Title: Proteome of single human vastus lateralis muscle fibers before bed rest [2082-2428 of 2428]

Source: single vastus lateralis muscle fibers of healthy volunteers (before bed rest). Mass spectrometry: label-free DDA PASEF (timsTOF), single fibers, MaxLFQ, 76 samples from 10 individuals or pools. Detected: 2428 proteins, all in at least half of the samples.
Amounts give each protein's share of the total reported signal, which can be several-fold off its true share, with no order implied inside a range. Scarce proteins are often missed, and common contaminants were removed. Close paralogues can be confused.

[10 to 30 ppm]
sn-1-specific diacylglycerol lipase ABHD11 (ABHD11) [Q8NFV4]; Actin-related protein 10 (ACTR10) [Q9NZ32]; Acireductone dioxygenase (ADI1) [Q9BV57]; Adiponectin (ADIPOQ) [Q15848]; Proteasomal ubiquitin receptor ADRM1 (ADRM1) [Q16186]; RAC-beta serine/threonine-protein kinase (AKT2) [P31751]; THO complex subunit 4 (ALYREF) [Q86V81]; Rabankyrin-5 (ANKFY1) [Q9P2R3]; Anoctamin-6 (ANO6) [Q4KMQ2]; DNA repair nuclease/redox regulator APEX1 (APEX1) [P27695]; Apolipoprotein D (APOD) [P05090]; Apolipoprotein L2 (APOL2) [Q9BQE5]; Brefeldin A-inhibited guanine nucleotide-exchange protein 2 (ARFGEF2) [Q9Y6D5]; Methylglutaconyl-CoA hydratase, mitochondrial (AUH) [Q13825]; D-beta-hydroxybutyrate dehydrogenase, mitochondrial (BDH1) [Q02338]; Serine hydrolase BPHL (BPHL) [Q86WA6].
Complement C1r subcomponent (C1R) [P00736]; C4b-binding protein alpha chain (C4BPA) [P04003]; Adenylyl cyclase-associated protein 1 (CAP1) [Q01518]; Platelet glycoprotein 4 (CD36) [P16671]; Centrosome-associated protein 350 (CEP350) [Q5VT06]; Complement factor I (CFI) [P05156]; Charged multivesicular body protein 4A (CHMP4A) [E9PQI5]; Clathrin interactor 1 (CLINT1) [Q14677]; 2',3'-cyclic-nucleotide 3'-phosphodiesterase (CNP) [P09543]; Catenin beta-1 (CTNNB1) [P35222]; Lysosomal protective protein (CTSA) [P10619]; Dynactin subunit 4 (DCTN4) [Q9UJW0]; DDRGK domain-containing protein 1 (DDRGK1) [Q96HY6]; Probable ATP-dependent RNA helicase DDX27 (DDX27) [Q96GQ7]; Dehydrogenase/reductase SDR family member 4 (DHRS4) [Q9BTZ2]; ATP-dependent RNA helicase DHX30 (DHX30) [Q7L2E3].
Dipeptidyl peptidase 3 (DPP3) [Q9NY33]; Dihydropyrimidinase-related protein 2 (DPYSL2) [Q16555]; D-aminoacyl-tRNA deacylase 1 (DTD1) [Q8TEA8]; Dynein light chain Tctex-type 1 (DYNLT1) [P63172]; Dual specificity tyrosine-phosphorylation-regulated kinase 1A (DYRK1A) [Q13627]; Eukaryotic translation initiation factor 2A (EIF2A) [Q9BY44]; Elongator complex protein 1 (ELP1) [O95163]; Elongator complex protein 4 (ELP4) [Q96EB1]; Gamma-enolase (ENO2) [P09104]; Enolase-phosphatase E1 (ENOPH1) [Q9UHY7]; Epidermal growth factor receptor substrate 15 (EPS15) [P42566]; Eukaryotic peptide chain release factor subunit 1 (ETF1) [P62495]; Exocyst complex component 4 (EXOC4) [Q96A65]; Fumarylacetoacetase (FAH) [P16930]; Oxaloacetate tautomerase FAHD1, mitochondrial (FAHD1) [Q6P587]; Protein NOXP20 (FAM114A1) [Q8IWE2].
FYVE, RhoGEF and PH domain-containing protein 4 (FGD4) [Q96M96]; Gamma-aminobutyric acid receptor-associated protein-like 2 (GABARAPL2) [P60520]; Gem-associated protein 5 (GEMIN5) [Q8TEQ6]; Golgin subfamily A member 1 (GOLGA1) [Q92805]; Glutathione peroxidase 1 (GPX1) [P07203]; Growth factor receptor-bound protein 10 (GRB10) [Q13322]; Histone H1.10 (H1-10) [Q92522]; Protein Hikeshi (HIKESHI) [Q53FT3]; Heme oxygenase 1 (HMOX1) [P09601]; Heme oxygenase 2 (HMOX2) [P30519]; Heterogeneous nuclear ribonucleoprotein D-like (HNRNPDL) [O14979]; Homer protein homolog 3 (HOMER3) [Q9NSC5]; Immunoglobulin lambda variable 3-21 (IGLV3-21) [P80748]; Inverted formin-2 (INF2) [Q27J81]; Isochorismatase domain-containing protein 1 (ISOC1) [Q96CN7]; Intersectin-2 (ITSN2) [Q9NZM3].
Immunoglobulin J chain (JCHAIN) [P01591]; Jupiter microtubule associated homolog 1 (JPT1) [Q9UK76]; KH domain-containing, RNA-binding, signal transduction-associated protein 1 (KHDRBS1) [Q07666]; Kinesin light chain 1 (KLC1) [Q07866]; LIM and senescent cell antigen-like-containing domain protein 1 (LIMS1) [P48059]; Leucine-rich repeat flightless-interacting protein 2 (LRRFIP2) [Q9Y608]; Acyl-protein thioesterase 2 (LYPLA2) [O95372]; Methylmalonyl-CoA epimerase, mitochondrial (MCEE) [Q96PE7]; LRP chaperone MESD (MESD) [Q14696]; Microfibrillar-associated protein 1 (MFAP1) [P55081]; Calcium uptake protein 1, mitochondrial (MICU1) [Q9BPX6]; 55 kDa erythrocyte membrane protein (MPP1) [Q00013]; C-type mannose receptor 2 (MRC2) [Q9UBG0]; Large ribosomal subunit protein bL9m (MRPL9) [Q9BYD2]; Small ribosomal subunit protein mS31 (MRPS31) [Q92665]; Small ribosomal subunit protein mS35 (MRPS35) [P82673].
Small ribosomal subunit protein uS5m (MRPS5) [P82675]; Methionine-R-sulfoxide reductase B2, mitochondrial (MSRB2) [Q9Y3D2]; Mitochondrial fission regulator 1-like (MTFR1L) [Q9H019]; Asparagine--tRNA ligase, cytoplasmic (NARS1) [O43776]; NBAS subunit of NRZ tethering complex (NBAS) [A2RRP1]; BOS complex subunit NCLN (NCLN) [Q969V3]; NADH dehydrogenase [ubiquinone] 1 alpha subcomplex assembly factor 2 (NDUFAF2) [Q8N183]; RNA cytosine C(5)-methyltransferase NSUN2 (NSUN2) [Q08J23]; Acyl-coenzyme A diphosphatase NUDT19 (NUDT19) [A8MXV4]; Nuclear pore complex protein Nup107 (NUP107) [P57740]; Succinyl-CoA:3-ketoacid coenzyme A transferase 1, mitochondrial (OXCT1) [P55809]; Polyadenylate-binding protein 1 (PABPC1) [P11940]; Bifunctional 3'-phosphoadenosine 5'-phosphosulfate synthase 1 (PAPSS1) [O43252]; Beta-parvin (PARVB) [Q9HBI1]; Phosphoenolpyruvate carboxykinase [GTP], mitochondrial (PCK2) [Q16822]; Pyruvate dehydrogenase phosphatase regulatory subunit, mitochondrial (PDPR) [Q8NCN5].
Inactive tyrosine-protein kinase PEAK1 (PEAK1) [Q9H792]; Procollagen-lysine,2-oxoglutarate 5-dioxygenase 2 (PLOD2) [O00469]; Polymerase delta-interacting protein 2 (POLDIP2) [Q9Y2S7]; Ribonucleases P/MRP protein subunit POP1 (POP1) [Q99575]; Protein phosphatase 1B (PPM1B) [O75688]; PH and SEC7 domain-containing protein 3 (PSD3) [Q9NYI0]; Prothymosin alpha (PTMA) [P06454]; Serine/threonine-protein phosphatase 2A activator (PTPA) [Q15257]; Tyrosine-protein phosphatase non-receptor type 12 (PTPN12) [Q05209]; Parvalbumin alpha (PVALB) [P20472]; Ras-related protein Rab-1B (RAB1B) [Q9H0U4]; UV excision repair protein RAD23 homolog B (RAD23B) [P54727]; Ran-binding protein 3 (RANBP3) [Q9H6Z4]; RB1-inducible coiled-coil protein 1 (RB1CC1) [Q8TDY2]; RNA-binding protein 14 (RBM14) [Q96PK6]; RNA-binding protein 34 (RBM34) [P42696].
RanBP2-like and GRIP domain-containing protein 3 (RGPD3) [A6NKT7]; Telomere-associated protein RIF1 (RIF1) [Q5UIP0]; Large ribosomal subunit protein eL22 (RPL22) [P35268]; Small ribosomal subunit protein uS7 (RPS5) [P46782]; Ras-related protein R-Ras (RRAS) [P10301]; Serine--tRNA ligase, cytoplasmic (SARS1) [P49591]; Secernin-3 (SCRN3) [Q0VDG4]; 45 kDa calcium-binding protein (SDF4) [Q9BRK5]; Septin-11 (SEPTIN11) [Q9NVA2]; Serpin H1 (SERPINH1) [P50454]; SH3 domain-containing protein 19 (SH3D19) [Q5HYK7]; Serine hydroxymethyltransferase, cytosolic (SHMT1) [P34896]; Signal-induced proliferation-associated 1-like protein 1 (SIPA1L1) [O43166]; N-lysine methyltransferase SMYD2 (SMYD2) [Q9NRG4]; Sorting nexin-2 (SNX2) [O60749]; Cytospin-A (SPECC1L) [Q69YQ0].
SPRY domain-containing protein 4 (SPRYD4) [Q8WW59]; Steroid receptor RNA activator 1 (SRA1) [Q9HD15]; Serine/arginine repetitive matrix protein 1 (SRRM1) [Q8IYB3]; Signal transducer and activator of transcription 1-alpha/beta (STAT1) [P42224]; Double-stranded RNA-binding protein Staufen homolog 1 (STAU1) [O95793]; Synaptophysin-like protein 1 (SYPL1) [Q16563]; TBC1 domain family member 15 (TBC1D15) [Q8TC07]; Transcription elongation factor A protein 1 (TCEA1) [P23193]; Treacle protein (TCOF1) [Q13428]; Telomerase protein component 1 (TEP1) [Q99973]; Thrombospondin-4 (THBS4) [P35443]; Transmembrane protein 126A (TMEM126A) [Q9H061]; Trimethyllysine dioxygenase, mitochondrial (TMLHE) [Q9NVH6]; Thymosin beta-4 (TMSB4X) [P62328]; Protein disulfide-isomerase TMX3 (TMX3) [Q96JJ7]; Torsin-1A-interacting protein 1 (TOR1AIP1) [Q5JTV8].
Ubiquitin conjugation factor E4 A (UBE4A) [Q14139]; Ubiquilin-1 (UBQLN1) [Q9UMX0]; Vacuolar protein-sorting-associated protein 25 (VPS25) [Q9BRG1]; YLP motif-containing protein 1 (YLPM1) [P49750].

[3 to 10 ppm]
Actin-related protein 2/3 complex subunit 1A (A0A1W2PNV4); Phosphatidylserine lipase ABHD16A (ABHD16A) [O95870]; Actin-binding LIM protein 1 (ABLIM1) [O14639]; Golgi resident protein GCP60 (ACBD3) [Q9H3P7]; Acetyl-coenzyme A synthetase, cytoplasmic (ACSS2) [Q9NR19]; Alpha-centractin (ACTR1A) [P61163]; Actin-related protein 3 (ACTR3) [P61158]; Adenosine kinase (ADK) [P55263]; Delta-aminolevulinic acid dehydratase (ALAD) [P13716]; Aminopeptidase N (ANPEP) [P15144]; Amine oxidase [copper-containing] 3 (AOC3) [Q16853]; Serum amyloid P-component (APCS) [P02743]; Apolipoprotein C-I (APOC1) [P02654]; Apolipoprotein E (APOE) [P02649]; ADP-ribosylation factor 1 (ARF1/ARF3) [P84077]; Armadillo repeat-containing protein 1 (ARMC1) [Q9NVT9]; Asporin (ASPN) [Q9BXN1]; Arginyl-tRNA--protein transferase 1 (ATE1) [O95260]; ATP synthase mitochondrial F1 complex assembly factor 1 (ATPAF1) [Q5TC12]; Brain acid soluble protein 1 (BASP1) [P80723]; Tyrosine-protein kinase BAZ1B (BAZ1B) [Q9UIG0].
Bcl-2-associated transcription factor 1 (BCLAF1) [Q9NYF8]; Golgi-resident adenosine 3',5'-bisphosphate 3'-phosphatase (BPNT2) [Q9NX62]; Calcyclin-binding protein (CACYBP) [Q9HB71]; Coiled-coil and C2 domain-containing protein 1B (CC2D1B) [Q5T0F9]; Coiled-coil domain-containing protein 124 (CCDC124) [Q96CT7]; CD99 antigen (CD99) [P14209]; CD99 antigen-like protein 2 (CD99L2) [Q8TCZ2]; Centromere protein V (CENPV) [Q7Z7K6]; Probable cytosolic iron-sulfur protein assembly protein CIAO1 (CIAO1) [O76071]; Cytoskeleton-associated protein 4 (CKAP4) [Q07065]; Tetranectin (CLEC3B) [P05452]; Cytochrome c oxidase assembly factor 1 homolog (COA1) [Q9GZY4]; Bifunctional coenzyme A synthase (COASY) [Q13057]; Collagen alpha-2(IV) chain (COL4A2) [P08572]; Oxygen-dependent coproporphyrinogen-III oxidase, mitochondrial (CPOX) [P36551]; Cleavage and polyadenylation specificity factor subunit 1 (CPSF1) [Q10570]; Protein cereblon (CRBN) [Q96SW2]; Casein kinase II subunit beta (CSNK2B) [P67870]; Dipeptidyl peptidase 1 (CTSC) [P53634]; Cytochrome P450 2J2 (CYP2J2) [P51589]; D-2-hydroxyglutarate dehydrogenase, mitochondrial (D2HGDH) [Q8N465].
Small ribosomal subunit protein mS29 (DAP3) [P51398]; DDB1- and CUL4-associated factor 11 (DCAF11) [Q8TEB1]; ATP-dependent RNA helicase DHX15 (DHX15) [O43143]; Dermokine (DMKN) [Q6E0U4]; Dematin (DMTN) [Q08495]; Dynein axonemal assembly factor 5 (DNAAF5) [Q86Y56]; DnaJ homolog subfamily B member 6 (DNAJB6) [O75190]; Dedicator of cytokinesis protein 1 (DOCK1) [Q14185]; Dipeptidyl peptidase 9 (DPP9) [Q86TI2]; Dynein light chain roadblock-type 1 (DYNLRB1) [Q9NP97]; Translation initiation factor eIF2B subunit beta (EIF2B2) [P49770]; Eukaryotic translation initiation factor 3 subunit G (EIF3G) [O75821]; Eukaryotic translation initiation factor 4E type 3 (EIF4E3) [Q8N5X7]; ELMO domain-containing protein 2 (ELMOD2) [Q8IZ81]; ELKS/Rab6-interacting/CAST family member 1 (ERC1) [Q8IUD2]; Enhancer of rudimentary homolog (ERH) [P84090]; Ezrin (EZR) [P15311]; Coagulation factor XIII A chain (F13A1) [P00488]; Protein FAM98A (FAM98A) [Q8NCA5]; Protein flightless-1 homolog (FLII) [Q13045]; Lysosomal alpha-glucosidase (GAA) [P10253].
ATPase GET3 (GET3) [O43681]; Ribosome-releasing factor 2, mitochondrial (GFM2) [Q969S9]; Glutaredoxin-3 (GLRX3) [O76003]; Glycerol-3-phosphate acyltransferase 3 (GPAT3) [Q53EU6]; 5'-deoxynucleotidase HDDC2 (HDDC2) [Q7Z4H3]; Heterogeneous nuclear ribonucleoprotein A0 (HNRNPA0) [Q13151]; Heterogeneous nuclear ribonucleoprotein F (HNRNPF) [P52597]; Inactive hydroxysteroid dehydrogenase-like protein 1 (HSDL1) [Q3SXM5]; Hypoxia up-regulated protein 1 (HYOU1) [Q9Y4L1]; Iron-sulfur cluster assembly enzyme ISCU (ISCU) [Q9H1K1]; Kinesin-like protein KIF14 (KIF14) [Q15058]; Kelch-like protein 31 (KLHL31) [Q9H511]; Galectin-7 (LGALS7) [P47929]; Leucyl-cystinyl aminopeptidase (LNPEP) [Q9UIQ6]; Lipoma-preferred partner (LPP) [Q93052]; Leucine-rich repeat-containing protein 39 (LRRC39) [Q96DD0]; Dual specificity mitogen-activated protein kinase kinase 1 (MAP2K1) [Q02750]; Microtubule-associated protein RP/EB family member 1 (MAPRE1) [Q15691]; Methionine--tRNA ligase, cytoplasmic (MARS1) [P56192]; Methionine adenosyltransferase 2 subunit beta (MAT2B) [Q9NZL9]; DNA replication licensing factor MCM5 (MCM5) [P33992].
DNA replication licensing factor MCM6 (MCM6) [Q14566]; DNA replication licensing factor MCM7 (MCM7) [P33993]; Malignant T-cell-amplified sequence 1 (MCTS1/MCTS2) [Q9ULC4]; Small ribosomal subunit protein uS11m (MRPS11) [P82912]; Small ribosomal subunit protein uS14m (MRPS14) [O60783]; Small ribosomal subunit protein mS22 (MRPS22) [P82650]; Small ribosomal subunit protein mS27 (MRPS27) [Q92552]; Small ribosomal subunit protein mS33 (MRPS33) [Q9Y291]; Small ribosomal subunit protein mS34 (MRPS34) [P82930]; Methionine-R-sulfoxide reductase B3 (MSRB3) [Q8IXL7]; S-methyl-5'-thioadenosine phosphorylase (MTAP) [Q13126]; Translation initiation factor IF-2, mitochondrial (MTIF2) [P46199]; Myosin-11 (MYH11) [P35749]; Myosin light polypeptide 6 (MYL6) [P60660]; Unconventional myosin-Ic (MYO1C) [O00159]; Unconventional myosin-IXb (MYO9B) [Q13459]; N-alpha-acetyltransferase 50 (NAA50) [Q9GZZ1]; NAD kinase 2, mitochondrial (NADK2) [Q4G0N4]; N-acetyl-D-glucosamine kinase (NAGK) [Q9UJ70]; Gamma-soluble NSF attachment protein (NAPG) [Q99747]; Neutral cholesterol ester hydrolase 1 (NCEH1) [Q6PIU2].
Protein NDRG1 (NDRG1) [Q92597]; NADH dehydrogenase (ubiquinone) complex I, assembly factor 6 (NDUFAF6) [Q330K2]; Nicotinamide/nicotinic acid mononucleotide adenylyltransferase 1 (NMNAT1) [Q9HAN9]; NEDD8 ultimate buster 1 (NUB1) [Q9Y5A7]; Nucleoredoxin (NXN) [Q6DKJ4]; Protein O-GlcNAcase (OGA) [O60502]; Prolyl 4-hydroxylase subunit alpha-2 (P4HA2) [O15460]; Protein PBDC1 (PBDC1) [Q9BVG4]; Ethanolamine-phosphate cytidylyltransferase (PCYT2) [Q99447]; Sister chromatid cohesion protein PDS5 homolog A (PDS5A) [Q29RF7]; Phosphatidylethanolamine-binding protein 4 (PEBP4) [Q96S96]; Phosphoribosylformylglycinamidine synthase (PFAS) [O15067]; Prefoldin subunit 4 (PFDN4) [Q9NQP4]; Phosphatidylinositol 5-phosphate 4-kinase type-2 beta (PIP4K2B) [P78356]; Perilipin-1 (PLIN1) [O60240]; Perilipin-5 (PLIN5) [Q00G26]; Pinin (PNN) [Q9H307]; Protein POF1B (POF1B) [Q8WVV4]; GDP-fucose protein O-fucosyltransferase 2 (POFUT2) [Q9Y2G5]; Peptidyl-prolyl cis-trans isomerase-like 1 (PPIL1) [Q9Y3C6]; Protein phosphatase 3 catalytic subunit alpha (PPP3CA) [Q08209].
Prolargin (PRELP) [P51888]; Protein arginine N-methyltransferase 5 (PRMT5) [O14744]; Phosphoribosyl pyrophosphate synthase-associated protein 1 (PRPSAP1) [Q14558]; Phosphoserine aminotransferase (PSAT1) [Q9Y617]; Inactive tyrosine-protein kinase 7 (PTK7) [Q13308]; Parathymosin (PTMS) [P20962]; Tyrosine-protein phosphatase non-receptor type 11 (PTPN11) [Q06124]; Peptidyl-tRNA hydrolase 2, mitochondrial (PTRH2) [Q9Y3E5]; Ras-related protein Rab-18 (RAB18) [Q9NP72]; Ras-related protein Rab-35 (RAB35) [Q15286]; Splicing factor 45 (RBM17) [Q96I25]; RNA-binding protein 8A (RBM8A) [Q9Y5S9]; E3 ubiquitin-protein ligase RNF170 (RNF170) [Q96K19]; Large ribosomal subunit protein eL43 (RPL37A) [P61513]; Small ribosomal subunit protein eS24 (RPS24) [P62847]; GTP-binding protein RAD (RRAD) [P55042]; Ras suppressor protein 1 (RSU1) [Q15404]; Protein S100-A10 (S100A10) [P60903]; Scaffold attachment factor B2 (SAFB2) [Q14151]; SAM and SH3 domain-containing protein 1 (SASH1) [O94885]; Protein transport protein Sec61 subunit beta (SEC61B) [P60468].
Septin-9 (SEPTIN9) [Q9UHD8]; Heparin cofactor 2 (SERPIND1) [P05546]; Splicing factor 3A subunit 2 (SF3A2) [Q15428]; Mitochondrial adenyl nucleotide antiporter SLC25A24 (SLC25A24) [Q6NUK1]; Solute carrier family 2, facilitated glucose transporter member 4 (SLC2A4) [P14672]; SAFB-like transcription modulator (SLTM) [Q9NWH9]; Mothers against decapentaplegic homolog 4 (SMAD4) [Q13485]; U1 small nuclear ribonucleoprotein 70 kDa (SNRNP70) [P08621]; NHP2-like protein 1 (SNU13) [P55769]; Sorting nexin-6 (SNX6) [Q9UNH7]; Signal recognition particle 9 kDa protein (SRP9) [P49458]; Serine/arginine-rich splicing factor 4 (SRSF4) [Q08170]; Serine/arginine-rich splicing factor 9 (SRSF9) [Q13242]; Lupus La protein (SSB) [P05455]; Signal transducer and activator of transcription 5B (STAT5B) [P51692]; Double-stranded RNA-binding protein Staufen homolog 2 (STAU2) [Q9NUL3]; Protein SGT1 homolog (SUGT1) [Q9Y2Z0]; FACT complex subunit SPT16 (SUPT16H) [Q9Y5B9]; FAST kinase domain-containing protein 4 (TBRG4) [Q969Z0]; Complex I assembly factor TIMMDC1, mitochondrial (TIMMDC1) [Q9NPL8]; Thioredoxin-related transmembrane protein 4 (TMX4) [Q9H1E5].
Torsin-1A-interacting protein 2 (TOR1AIP2) [Q8NFQ8]; E3 ubiquitin-protein ligase TRIM32 (TRIM32) [Q13049]; Tumor susceptibility gene 101 protein (TSG101) [Q99816]; Tubulin--tyrosine ligase-like protein 12 (TTLL12) [Q14166]; Tubulin beta-3 chain (TUBB3) [Q13509]; Splicing factor U2AF 35 kDa subunit (U2AF1) [Q01081]; Synaptic vesicle membrane protein VAT-1 homolog (VAT1) [Q99536]; Vacuolar protein-sorting-associated protein 36 (VPS36) [Q86VN1]; WD repeat-containing protein 26 (WDR26) [Q9H7D7]; Serine/threonine-protein kinase WNK1 (WNK1) [Q9H4A3]; Xaa-Pro aminopeptidase 1 (XPNPEP1) [Q9NQW7]; Zyxin (ZYX) [Q15942].

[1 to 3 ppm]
Aldo-keto reductase family 1 member C2 (AKR1C2) [P52895]; Delta-1-pyrroline-5-carboxylate synthase (ALDH18A1) [P54886]; Retinaldehyde dehydrogenase 3 (ALDH1A3) [P47895]; Alpha-amylase 2B (AMY2B/AMY2A) [P19961]; Adipocyte plasma membrane-associated protein (APMAP) [Q9HDC9]; Cysteine-rich protein 2 (CRIP2) [P52943]; Protein FAM240C (FAM240C) [A0A1B0GVR7]; Glucose-6-phosphate 1-dehydrogenase (G6PD) [P11413]; LIM and SH3 domain protein 1 (LASP1) [Q14847]; Leucine-rich repeat-containing protein 59 (LRRC59) [Q96AG4]; Myristoylated alanine-rich C-kinase substrate (MARCKS) [P29966]; Protein disulfide-isomerase A4 (PDIA4) [P13667]; Semenogelin-1 (SEMG1) [P04279]; Semenogelin-2 (SEMG2) [Q02383]; Splicing factor 3B subunit 2 (SF3B2) [Q13435]; Signal transducer and activator of transcription 3 (STAT3) [P40763]; Transforming growth factor-beta-induced protein ig-h3 (TGFBI) [Q15582]; Transketolase (TKT) [P29401].

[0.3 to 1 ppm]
Involucrin (IVL) [P07476].